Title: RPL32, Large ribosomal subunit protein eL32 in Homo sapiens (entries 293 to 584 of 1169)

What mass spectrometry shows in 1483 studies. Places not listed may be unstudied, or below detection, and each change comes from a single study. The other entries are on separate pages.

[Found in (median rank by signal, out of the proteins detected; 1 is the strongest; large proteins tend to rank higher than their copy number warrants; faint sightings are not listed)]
  SaOS-2 cells | rank 490 of 5400 (2 studies, 300 to 670)
  Burkitt lymphoma tumor | rank 460 of 4900 (1 study)
  H4 neuroglioma cells | rank 390 of 3500 (1 study)
  BEAS-2B cells | rank 480 of 5100 (2 studies, 120 to 840)
  PLB-985 cells | rank 510 of 5900 (1 study)
  ALL-SIL cells | rank 380 of 3300 (1 study)
  esophagus | rank 390 of 3400 (5 studies, 240 to 780)
  3D intestinal model | rank 220 of 1100 (1 study)
  HK-2 cells (Homo sapiens with Severe acute respiratory syndrome coronavirus 2) | rank 440 of 4300 (1 study)
  iPSC-derived dopaminergic neurons | rank 630 of 8800 (1 study)
  SCC-25 cells | rank 390 of 3300 (1 study)
  Caco-2 cells | rank 460 of 4500 (7 studies, 190 to 590)
  lymph node | rank 300 of 2000 (1 study)
  bone marrow leukemic blasts | rank 320 of 2200 (1 study)
  143B cells | rank 460 of 4500 (1 study)
  RPMI-8226 cells | rank 480 of 4900 (3 studies, 210 to 640)
  Ewing sarcoma xenograft tumors (Homo sapiens with Mus musculus) | rank 510 of 5600 (1 study)
  RD cells (Homo sapiens with Enterovirus A71) | rank 350 of 2600 (1 study)
  T2 cells | rank 470 of 4700 (1 study)
  Hep3B2.1-7 cells | rank 560 of 6600 (1 study)
  fibroblasts | rank 520 of 5700 (6 studies, 350 to 710)
  RS4;11 cells | rank 530 of 5800 (1 study)
  Ishikawa cells | rank 510 of 5400 (2 studies, 270 to 740)
  OMM2.3 cells | rank 400 of 3300 (1 study)
  CD8+ CAR-T cells | rank 550 of 6400 (1 study)
  SK-N-SH cells (Homo sapiens with Severe acute respiratory syndrome coronavirus 2) | rank 470 of 4600 (1 study)
  neural stem cells | rank 640 of 8400 (2 studies, 340 to 950)
  Hs 766T cells | rank 340 of 2400 (2 studies)
  A549 cells (Homo sapiens with Human adenovirus C serotype 5) | rank 530 of 5600 (1 study)
  NUGC-4 cells | rank 340 of 2300 (1 study)
  HepG2 cells | rank 540 of 5800 (21 studies, middle half 270 to 750)
  articular chondrocytes | rank 450 of 4000 (2 studies, 140 to 750)
  ML-2 cells | rank 540 of 5800 (1 study)
  A549-ACE2 cells (Homo sapiens with Severe acute respiratory syndrome coronavirus 2) | rank 540 of 5700 (3 studies, 290 to 2500)
  UT-7 cells | rank 550 of 5900 (1 study)
  patient-derived tumoroids | rank 580 of 6600 (1 study)
  MCF7 cells | rank 460 of 4200 (37 studies, middle half 330 to 760)
  spleen | rank 410 of 3200 (1 study)
  ERα-CALUX cells | rank 500 of 4700 (1 study)
  LS1034 cells | rank 640 of 7900 (1 study)
  T-ALL cells | rank 500 of 4800 (2 studies, 430 to 570)
  KG-1a cells | rank 560 of 6000 (1 study)
  H226 cells | rank 410 of 3100 (1 study)
  pericytes (Homo sapiens with Human immunodeficiency virus 1 with Severe acute respiratory syndrome coronavirus 2) | rank 580 of 6500 (1 study)
  PEER cells | rank 420 of 3400 (1 study)
  HL-60 cells | rank 490 of 4600 (6 studies, 250 to 960)
  WM-266-4 cells | rank 360 of 2500 (1 study)
  HPAF-II cells | rank 450 of 3800 (2 studies, 410 to 500)
  KM12SM cells | rank 600 of 6700 (1 study)
  SK-OV-3 cells | rank 430 of 3400 (6 studies, 86 to 990)
  K562 cells | rank 580 of 6000 (22 studies, middle half 270 to 910)
  MO3.13 cells | rank 330 of 2000 (3 studies, 250 to 2200)
  KARPAS-45 cells | rank 430 of 3400 (1 study)
  ChiPS4 cells | rank 460 of 3900 (1 study)
  myoblasts (Homo sapiens with Zika virus) | rank 430 of 3300 (1 study)
  iPSC-derived myoblasts | rank 570 of 5700 (1 study)
  AsPC-1 cells | rank 470 of 4000 (3 studies, 360 to 610)
  iPSC-derived astrocytes | rank 620 of 6800 (4 studies, 140 to 950)
  Caco-2 cells (Homo sapiens with Severe acute respiratory syndrome coronavirus 2) | rank 530 of 5100 (4 studies, 400 to 760)
  EBC-1 cells | rank 630 of 7100 (1 study)
  granulosa cells | rank 480 of 4000 (4 studies, 350 to 1400)
  MOLM-13 cells | rank 520 of 4800 (4 studies, 92 to 630)
  myotubes | rank 380 of 2500 (3 studies, 290 to 610)
  A549 cells | rank 590 of 6200 (30 studies, middle half 340 to 800)
  MRC-5 cells | rank 370 of 2400 (2 studies, 270 to 480)
  UMRC-2 cells | rank 370 of 2400 (1 study)
  germinal vesicle oocytes | rank 590 of 6000 (1 study)
  Kasumi-1 cells | rank 510 of 4500 (3 studies, 260 to 2000)
  UM-UC-3 cells | rank 550 of 5200 (1 study)
  vertebra bone marrow | rank 560 of 5400 (1 study)
  NT2-D1 cells | rank 530 of 4800 (1 study)
  olfactory mucosa | rank 440 of 3300 (1 study)
  HepaRG cells | rank 360 of 2200 (3 studies, 330 to 570)
  pancreatic tumor | rank 670 of 7600 (3 studies, 260 to 820)
  kidney tubular epithelial cells | rank 740 of 9200 (1 study)
  bronchial epithelial cells (Homo sapiens with Severe acute respiratory syndrome-related coronavirus) | rank 570 of 5400 (1 study)
  MSTO-211H spheroids | rank 150 of 360 (1 study)
  HEK293T cells (Homo sapiens with Human immunodeficiency virus 2) | rank 220 of 820 (1 study)
  monocyte-derived dendritic cells | rank 360 of 2100 (1 study)
  tumor | rank 610 of 6200 (1 study)
  skin tumor | rank 630 of 6500 (1 study)
  Huh1 cells | rank 600 of 5900 (2 studies, 220 to 980)
  nasal epithelium ALI culture | rank 510 of 4300 (1 study)
  oral squamous cell carcinoma | rank 530 of 4600 (1 study)
  HPAC cells | rank 380 of 2400 (3 studies, 360 to 850)
  SUP-T1 cells | rank 410 of 2700 (2 studies, 240 to 580)
  SKM-1 cells | rank 610 of 6000 (1 study)
  cerebral organoids | rank 580 of 5400 (9 studies, middle half 400 to 1100)
  MEL202 R625G-DEG cells | rank 700 of 7900 (1 study)
  HLE-B3 cells | rank 540 of 4600 (1 study)
  pancreatic ductal adenocarcinoma cells | rank 300 of 1400 (1 study)
  NCI-H838 cells | rank 450 of 3100 (1 study)
  bone marrow mesenchymal stem cells | rank 500 of 4000 (3 studies, 180 to 2000)
  ascending colon | rank 380 of 2300 (1 study)
  BJ fibroblasts | rank 400 of 2500 (1 study)
  nasal epithelium ALI culture (Homo sapiens with Severe acute respiratory syndrome coronavirus 2) | rank 520 of 4300 (1 study)
  aortic smooth muscle cells | rank 580 of 5300 (1 study)
  neuroepithelial stem cells | rank 460 of 3200 (1 study)
  cultured adipocytes | rank 620 of 6000 (1 study)
  MDA-MB-415 cells | rank 510 of 4000 (1 study)
  astrocytes (Homo sapiens with Severe acute respiratory syndrome coronavirus 2) | rank 600 of 5600 (1 study)
  astrocytes (Homo sapiens with Human immunodeficiency virus 1 with Severe acute respiratory syndrome coronavirus 2) | rank 600 of 5600 (1 study)
  PC-3 cells | rank 660 of 6600 (8 studies, middle half 540 to 760)
  monocyte-derived macrophages | rank 620 of 5700 (7 studies, 250 to 1300)
  C-33 A cells | rank 300 of 1400 (1 study)
  1BR3-hTERT cells | rank 700 of 7400 (1 study)
  HUVEC-CS cells | rank 630 of 5900 (1 study)
  A549 cells (Homo sapiens with Influenza A virus) | rank 690 of 7100 (4 studies, 310 to 890)
  myoblasts | rank 420 of 2700 (2 studies, 370 to 480)
  CD4+ T cells | rank 590 of 5200 (4 studies, 370 to 1000)
  OVCAR-8 cells | rank 640 of 6000 (3 studies, 440 to 730)
  HSC-6 cells | rank 470 of 3200 (1 study)
  intervertebral disc | rank 310 of 1400 (1 study)
  SNU-387 cells | rank 660 of 6300 (2 studies, 560 to 760)
  SNU-C5 cells (Homo sapiens with Escherichia coli) | rank 790 of 9100 (1 study)
  endometrium | rank 520 of 4000 (1 study)
  THP-1 cells | rank 580 of 4800 (17 studies, middle half 220 to 750)
  SNU-423 cells | rank 680 of 6600 (1 study)
  CuFi-5 cells | rank 510 of 3700 (1 study)
  LGG275 astrocytoma cells | rank 610 of 5300 (1 study)
  olfactory neuroepithelial cells | rank 460 of 2900 (1 study)
  induced neurons | rank 650 of 5900 (5 studies, 160 to 1400)
  OVSAHO cells | rank 600 of 5000 (1 study)
  epithelial cells | rank 460 of 2900 (1 study)
  bone marrow mesenchymal stromal cells | rank 590 of 4800 (2 studies, 430 to 750)
  skin fibroblasts | rank 560 of 4300 (8 studies, middle half 350 to 850)
  lentoid bodies | rank 800 of 8700 (1 study)
  KGN cells | rank 550 of 4100 (3 studies, 250 to 670)
  lung | rank 530 of 3900 (8 studies, middle half 440 to 680)
  cancer cell lines | rank 710 of 6900 (2 studies, 330 to 1100)
  placenta barrier model | rank 720 of 7000 (1 study)
  KURAMOCHI cells | rank 610 of 5100 (1 study)
  MDA-MB-231 cells | rank 560 of 4200 (39 studies, middle half 320 to 800)
  bronchial epithelial cells (Homo sapiens with Severe acute respiratory syndrome coronavirus 2) | rank 630 of 5400 (1 study)
  HEL cells | rank 640 of 5500 (1 study)
  tumor pericytes | rank 650 of 5600 (1 study)
  SUM159PT cells | rank 650 of 5600 (6 studies, 69 to 1000)
  OSU-CLL cells | rank 250 of 840 (1 study)
  CFPAC-1 cells | rank 410 of 2200 (2 studies, 360 to 450)
  liver metastasis | rank 730 of 7000 (1 study)
  SeAx cells | rank 510 of 3500 (1 study)
  HEK293T cells (Homo sapiens with Human immunodeficiency virus 1) | rank 250 of 800 (1 study)
  podocytes | rank 450 of 2700 (2 studies, 420 to 480)
  enteroids | rank 700 of 6300 (1 study)
  Capan-2 cells | rank 430 of 2400 (3 studies, 300 to 620)
  pancreatic islets | rank 600 of 4700 (3 studies, 400 to 1000)
  pericytes (Homo sapiens with Severe acute respiratory syndrome coronavirus 2) | rank 710 of 6500 (1 study)
  colorectal adenoma | rank 640 of 5200 (2 studies, 470 to 800)
  AML blasts | rank 670 of 5800 (2 studies, 360 to 980)
  articular cartilage | rank 550 of 3800 (2 studies, 420 to 680)
  H1975 cells | rank 490 of 3000 (1 study)
  intrahepatic cholangiocarcinoma cell lines | rank 460 of 2700 (1 study)
  mature monocyte-derived dendritic cells (Homo sapiens with human herpesvirus 2) | rank 550 of 3800 (1 study)
  peripheral blood leukocytes | rank 570 of 4100 (1 study)
  A673 cells | rank 690 of 5900 (2 studies, 560 to 820)
  glioblastoma stem cells | rank 490 of 2900 (2 studies, 270 to 700)
  melanoma | rank 770 of 7300 (3 studies, 400 to 800)
  H292 cells | rank 370 of 1700 (1 study)
  iPSC-derived cardioids | rank 620 of 4600 (1 study)
  H1944 cells | rank 470 of 2700 (1 study)
  amnion | rank 420 of 2100 (1 study)
  KMS-34 cells | rank 630 of 4700 (1 study)
  IMR-90 cells | rank 800 of 7500 (1 study)
  intestinal organoid monolayers (Homo sapiens with microbial community) | rank 740 of 6300 (1 study)
  thymus | rank 510 of 3100 (1 study)
  LOUCY cells | rank 560 of 3600 (1 study)
  MKN45 cells | rank 460 of 2400 (1 study)
  A549 cells (Homo sapiens with Severe acute respiratory syndrome coronavirus 2) | rank 590 of 4100 (4 studies, 340 to 1900)
  testicular peritubular cells | rank 480 of 2600 (2 studies, 270 to 680)
  medulloblastoma tumor | rank 860 of 8300 (1 study)
  iPSC-derived astrocytes (Homo sapiens with JC polyomavirus) | rank 820 of 7600 (1 study)
  3D intestinal model (Homo sapiens with Entamoeba histolytica) | rank 330 of 1200 (1 study)
  bladder cancer cell lines | rank 660 of 4900 (1 study)
  ME-1 cells | rank 720 of 5800 (1 study)
  DU145 cells | rank 750 of 6200 (2 studies, 110 to 1400)
  U2OS cells | rank 660 of 4800 (20 studies, middle half 270 to 840)
  monocyte-derived mature dendritic cells | rank 590 of 3900 (1 study)
  liver microtissues | rank 340 of 1300 (1 study)
  MKL-1 cells (Homo sapiens with Merkel cell polyomavirus) | rank 600 of 3900 (1 study)
  RC-K8 cells | rank 840 of 7800 (1 study)
  SET-2 cells | rank 730 of 5900 (1 study)
  GSC456 glioblastoma stem cells | rank 800 of 7000 (1 study)
  monocyte-derived mature dendritic cells (Homo sapiens with Human alphaherpesvirus 1) | rank 600 of 3900 (1 study)
  astrocytes | rank 670 of 4800 (2 studies, 640 to 690)
  451Lu cells | rank 610 of 4000 (1 study)
  MDA-MB-468 cells | rank 730 of 5600 (5 studies, 310 to 1000)
  jejunal enterocytes | rank 770 of 6200 (1 study)
  BT40 cells | rank 670 of 4600 (1 study)
  BT-20 cells | rank 760 of 6000 (2 studies, 490 to 1000)
  NB4 cells | rank 690 of 4900 (2 studies, 570 to 800)
  SU.86.86 cells | rank 880 of 7900 (1 study)
  lung adenocarcinoma cells | rank 750 of 5600 (3 studies, 390 to 820)
  SU-DIPGXIII cells | rank 510 of 2600 (1 study)
  low-grade serous ovarian cancer cells | rank 580 of 3400 (1 study)
  SNU-C5 cells | rank 890 of 8000 (1 study)
  C-28/I2 cells | rank 620 of 3800 (1 study)
  H1688 cells | rank 470 of 2200 (1 study)
  KBM-7 cells | rank 870 of 7500 (1 study)
  SW1463 cells | rank 930 of 8600 (1 study)
  cardiac organoids | rank 730 of 5200 (2 studies, 570 to 890)
  NB1 cells | rank 930 of 8300 (2 studies, 860 to 990)
  nasal mucosa | rank 640 of 4000 (1 study)
  pelvis | rank 760 of 5400 (1 study)
  NCI-H23 cells | rank 760 of 5400 (2 studies, 700 to 810)
  skull bone marrow | rank 680 of 4300 (1 study)
  lung tumor | rank 710 of 4700 (5 studies, 400 to 2800)
  bone marrow | rank 640 of 3800 (2 studies, 560 to 720)
  C1R cells | rank 490 of 2200 (1 study)
  T cells | rank 650 of 3900 (6 studies, 120 to 1800)
  HCC1937 cells | rank 660 of 4100 (1 study)
  epidermal keratinocytes | rank 560 of 2900 (3 studies, 530 to 590)
  pancreatic stroma | rank 760 of 5300 (1 study)
  THP-1 cells (Homo sapiens with Mycobacterium marinum) | rank 580 of 3100 (1 study)
  trophoblast stem cells | rank 760 of 5200 (2 studies, 420 to 1100)
  N/TERT-1 keratinocytes | rank 870 of 6900 (1 study)
  colorectal tumor | rank 670 of 4000 (5 studies, 400 to 1100)
  jejunal mucosa | rank 850 of 6400 (1 study)
  A1847 cells | rank 700 of 4400 (1 study)
  HFF-1 cells | rank 730 of 4700 (4 studies, 420 to 890)
  JHOC-5 cells | rank 880 of 6900 (2 studies, 440 to 1300)
  DKFZ-BT66 cells | rank 810 of 5700 (1 study)
  Huh7 cells (Homo sapiens with MERS coronavirus) | rank 890 of 6900 (1 study)
  circulating osteoprogenitor cells | rank 570 of 2900 (1 study)
  colon organoids | rank 620 of 3300 (3 studies, 190 to 1200)
  kidney organoids | rank 660 of 3800 (2 studies, 400 to 930)
  hepatocytes | rank 640 of 3500 (7 studies, 470 to 970)
  22Rv1 cells | rank 760 of 5100 (9 studies, middle half 370 to 1300)
  MNT-1 cells | rank 820 of 5800 (2 studies, 790 to 840)
  distal colon | rank 430 of 1600 (1 study)
  MOLT-4 cells | rank 810 of 5600 (2 studies, 590 to 1000)
  mature monocyte-derived dendritic cells | rank 660 of 3800 (1 study)
  H4 cells | rank 780 of 5100 (1 study)
  GAMG cells | rank 910 of 7000 (2 studies, 560 to 1300)
  monocyte-derived mature dendritic cells (Homo sapiens with Human alphaherpesvirus 2) | rank 680 of 3900 (1 study)
  liver spheroids | rank 670 of 3700 (2 studies, 600 to 730)
  T47D cells | rank 760 of 4800 (7 studies, 160 to 1700)
  dermal microvascular endothelial cells | rank 900 of 6700 (2 studies, 410 to 1400)
  iPSC-derived microglia | rank 760 of 4800 (4 studies, 400 to 1000)
  HMC3 cells | rank 990 of 8100 (2 studies, 270 to 1700)
  KM12L4a cells | rank 830 of 5600 (1 study)
  epidermis | rank 420 of 1400 (4 studies, 290 to 500)
  CaOV3 cells | rank 800 of 5000 (1 study)
  PNT1A cells | rank 820 of 5300 (1 study)
  hTERT-BJ-5ta fibroblasts | rank 540 of 2300 (1 study)
  placental villi | rank 640 of 3200 (1 study)
  CD3+ T cells | rank 630 of 3100 (1 study)
  HPB-ALL cells | rank 640 of 3200 (1 study)
  mature monocyte-derived dendritic cells (Homo sapiens with human herpesvirus 1) | rank 700 of 3800 (1 study)
  perirhinal cortex | rank 810 of 4900 (1 study)
  embryo | rank 400 of 1200 (1 study)
  proximal colon | rank 460 of 1600 (1 study)
  Hs 578T cells | rank 880 of 5600 (2 studies, 590 to 1200)
  air-liquid interface bronchial epithelial cultures (Homo sapiens with Rhinovirus C) | rank 520 of 1900 (1 study)
  umbilical cord blood | rank 550 of 2200 (1 study)
  A549 cells (Homo sapiens with Influenza B virus) | rank 860 of 5300 (1 study)
  low-density neutrophils | rank 670 of 3200 (1 study)
  stem cell-derived islets | rank 810 of 4700 (1 study)
  WaGa cells (Homo sapiens with Merkel cell polyomavirus) | rank 760 of 4200 (1 study)
  iPSC-derived macrophages | rank 800 of 4500 (4 studies, 570 to 1400)
  placental villi (Homo sapiens with Zika virus) | rank 670 of 3200 (1 study)
  HD-MB03 cells | rank 790 of 4300 (2 studies, 640 to 940)
  bone marrow reticulocytes | rank 500 of 1700 (1 study)
  KYSE-270 cells | rank 1100 of 8300 (1 study)
  trophectoderm stem cells | rank 660 of 3000 (1 study)
  T24 cells | rank 800 of 4400 (4 studies, 480 to 930)
  ileum | rank 730 of 3500 (1 study)
  iPSC-derived cardiomyocytes | rank 940 of 6000 (7 studies, 480 to 3100)
  cardiac fibroblasts | rank 690 of 3200 (2 studies, 540 to 840)
  cancer-associated fibroblasts | rank 1000 of 6700 (2 studies, 820 to 1200)
  MKN cells | rank 580 of 2200 (1 study)
  dermal lymphatic endothelial cells | rank 850 of 4600 (1 study)
  coronary artery endothelial cells | rank 780 of 3900 (4 studies, 330 to 1300)
  regulatory T cells | rank 700 of 3100 (1 study)
  breast cell lines | rank 610 of 2300 (1 study)
  dentate gyrus | rank 870 of 4900 (1 study)
  Huh-7 Lunet cells | rank 650 of 2700 (1 study)
  bone marrow-derived mesenchymal stromal cells | rank 320 of 650 (1 study)
  triple-negative breast cancer cells | rank 600 of 2300 (1 study)
  Panc 10.05 cells | rank 940 of 5500 (1 study)
  macrophages | rank 790 of 3900 (1 study)
  naive B cells | rank 740 of 3300 (2 studies, 250 to 1200)
  SW480 and SW620 cells | rank 780 of 3700 (1 study)
  colon | rank 680 of 2700 (9 studies, middle half 210 to 860)
  IMR-32 cells | rank 730 of 3200 (1 study)
  SK-BR-3 cells | rank 960 of 5600 (3 studies, 410 to 1100)
  CHME3 cells | rank 800 of 3800 (1 study)
  pancreatic tumor epithelium | rank 730 of 3200 (1 study)
  synovial fibroblasts | rank 1000 of 6000 (1 study)
  ARPE-19 cells | rank 1100 of 6600 (2 studies, 540 to 1600)
  pancreatic neuroendocrine neoplasm | rank 1100 of 7000 (1 study)
  GP2d cells | rank 1000 of 6200 (1 study)
  thyroid | rank 580 of 1900 (3 studies, 540 to 880)